Title: purH – Bifunctional purine biosynthesis protein PurH in Bacteroides thetaiotaomicron [Q8A155]

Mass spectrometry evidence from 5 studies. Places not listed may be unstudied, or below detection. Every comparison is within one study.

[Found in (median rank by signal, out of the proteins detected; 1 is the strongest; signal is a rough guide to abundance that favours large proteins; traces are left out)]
* cultured cells (Bacteroides thetaiotaomicron with Agathobacter rectalis)  #110 of 2000 (1 study)
* cultured cells  #160 of 1900 (4 studies, 100 to 360)

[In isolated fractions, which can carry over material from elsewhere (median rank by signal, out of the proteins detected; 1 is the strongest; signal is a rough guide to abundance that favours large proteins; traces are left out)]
* cultured cells, membranes  #450 of 3200 (1 study)

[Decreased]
* rokA (glucokinase) deletion vs wild type [whole cells of Bacteroides thetaiotaomicron VPI-5482]: 1.7× (n=5)